## Mus musculus Potassium voltage-gated channel subfamily A member 5 (Kcna5)

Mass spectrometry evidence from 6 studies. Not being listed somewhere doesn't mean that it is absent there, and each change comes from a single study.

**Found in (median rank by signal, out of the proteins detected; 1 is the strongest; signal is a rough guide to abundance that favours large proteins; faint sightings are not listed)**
* striatum; no. 3900 of 8300 (2 studies, 2500 to 5400)
* brain; no. 3900 of 5900 (1 study)
* retina; no. 4600 of 7500 (2 studies, 4300 to 4800)

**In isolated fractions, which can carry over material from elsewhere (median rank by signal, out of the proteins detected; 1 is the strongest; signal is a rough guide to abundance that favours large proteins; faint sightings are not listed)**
* striatum, synaptosomes; no. 2100 of 7800 (1 study)

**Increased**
* GLP-1RA vs vehicle, in hypothalamus of male diet-induced obese C57BL/6J mice: 1.9-fold (n=5)